Title: Usp20 – Ubiquitin carboxyl-terminal hydrolase 20 in Mus musculus

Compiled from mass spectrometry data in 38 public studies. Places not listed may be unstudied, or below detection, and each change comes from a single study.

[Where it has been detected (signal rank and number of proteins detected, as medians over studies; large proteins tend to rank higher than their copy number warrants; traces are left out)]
• GT1-7 cells | #1800 of 4200 (1 study)
• cortical neurons | #4200 of 8600 (1 study)
• striatum | #4400 of 8800 (1 study)
• brown adipose tissue | #4300 of 7900 (1 study)
• MIN6 cells | #4500 of 8300 (1 study)
• cerebral cortex | #4200 of 7100 (4 studies, 3000 to 4600)
• thalamus | #4600 of 8800 (1 study)
• heart | #4000 of 6000 (1 study)
• brain | #4600 of 7600 (6 studies, 3600 to 5700)
• visceral adipose tissue | #5000 of 8700 (1 study)
• hippocampus | #4700 of 7700 (3 studies, 3800 to 5100)
• subcutaneous adipose tissue | #5100 of 8700 (1 study)
• spinal cord | #4800 of 6900 (1 study)
• kidney | #5300 of 8600 (2 studies, 4200 to 6500)
• embryonic fibroblasts | #5500 of 9000 (1 study)
• dorsal root ganglion | #5500 of 8800 (2 studies, 5000 to 5900)
• podocytes | #5100 of 7400 (1 study)
• primary neurons | #5900 of 9200 (1 study)
• hippocampal neurons | #5500 of 8000 (1 study)
• glomeruli | #6700 of 9700 (1 study)

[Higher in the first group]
• GATA-2 -77 enhancer mutant vs wild type [FACS-sorted blood progenitor cells from mice]: 1.9× (n=3)
• DSS colitis day 80 vs healthy [decellularized extracellular matrix of colon from mice]: 11× (n=5)
• GLP-1RA/tesaglitazar conjugate vs vehicle [hypothalamus of male diet-induced obese C57BL/6J mice]: 1.6× (n=5)
• hepatocyte-specific Atg7 knockout vs control [cytoplasmic fraction of livers from 3-month-old C57BL/6 mice]: 4.4×
• hepatocyte Atg7 knockout with p62 S351A vs control [cytoplasmic fraction of livers from 3-month-old C57BL/6 mice]: 5.8×

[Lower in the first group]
• high-fat diet vs normal chow diet [interscapular brown adipose tissue of mice]: 1.3× (n=4)
• p62 T352A knock-in vs p62 wild type, both with hepatocyte Atg7 knockout [cytoplasmic fraction of livers from 3-month-old C57BL/6 mice]: 4.7×
• 4F mini-oocytes (day 21) vs in vivo fully grown oocytes [oocyte-like cells (mini-oocytes) induced in culture from mouse embryonic stem cells vs fully grown oocytes collected from ovaries of mice]: 2× (n=3)
• 8F mini-oocytes (day 21) vs in vivo fully grown oocytes [oocyte-like cells (mini-oocytes) induced in culture from mouse embryonic stem cells vs fully grown oocytes collected from ovaries of mice]: 2.4× (n=3)

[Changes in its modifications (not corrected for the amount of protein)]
• S132 and/or S134 phosphorylation (Q8C6M1): dexamethasone vs untreated, both insulin-stimulated [mouse 3T3-L1 adipocytes differentiated in culture]: 1.8× lower (n=4)
• S132 and/or S134 phosphorylation (Q8C6M1): dexamethasone vs untreated, both unstimulated [mouse 3T3-L1 adipocytes differentiated in culture]: 1.9× lower (n=4)
• S334 phosphorylation (Q8C6M1): compound 258 (30 min) vs vehicle (30 min) [muscle bundles of mice]: 5.1× higher (n=5)
• S334 phosphorylation (Q8C6M1): norepinephrine (30 min) vs untreated [isolated pancreatic islets of mice]: 1.6× lower (n=3)
• S369 phosphorylation (Q8C6M1): dexamethasone vs untreated, both insulin-stimulated [mouse 3T3-L1 adipocytes differentiated in culture]: 1.6× lower (n=4)
• S369 phosphorylation (Q8C6M1): dexamethasone vs untreated, both unstimulated [mouse 3T3-L1 adipocytes differentiated in culture]: 1.6× lower (n=4)
• S374 phosphorylation (Q8C6M1): LY2090314 (100 nM, 20 min) vs DMSO [mouse 3T3-L1 adipocytes differentiated in culture]: 1.5× lower (n=4)
• S374 phosphorylation (Q8C6M1): dexamethasone vs untreated, both unstimulated [mouse 3T3-L1 adipocytes differentiated in culture]: 1.6× lower (n=4)
• S374 phosphorylation (Q8C6M1): MEK inhibitor vs DMSO [mouse Ba/F3 pro-B cells expressing JAK2 V617F]: 2.3× higher (n=4)
• S374 phosphorylation (Q8C6M1): quizartinib (24 h) vs untreated [mouse Ba/F3 cells expressing FLT3-ITD with the insertion in the juxtamembrane domain]: 1.9× lower (n=4)
• S415 phosphorylation (Q8C6M1): HBSS starvation (1 h) vs fed DMEM, in ULK1-re-expressing cells [ULK1/ULK2 double knockout mouse embryonic fibroblasts]: 1.6× higher (n=5)
• T259 phosphorylation (Q8C6M1): TNF vs untreated, both unstimulated [mouse 3T3-L1 adipocytes differentiated in culture]: 3.1× lower (n=4)
• T378 phosphorylation (Q8C6M1): LY2090314 (100 nM, 20 min) vs DMSO [mouse 3T3-L1 adipocytes differentiated in culture]: 2.2× lower (n=4)
• T378 phosphorylation (Q8C6M1): dexamethasone vs untreated, both unstimulated [mouse 3T3-L1 adipocytes differentiated in culture]: 1.9× lower (n=4)
• T378 phosphorylation (Q8C6M1): JAK2 V617F vs wild-type JAK2, both untreated [mouse Ba/F3 pro-B cells expressing JAK2]: 1.5× higher (n=4)
• T378 phosphorylation (Q8C6M1): MEK inhibitor vs DMSO [mouse Ba/F3 pro-B cells expressing JAK2 V617F]: quantified only in DMSO (n=4)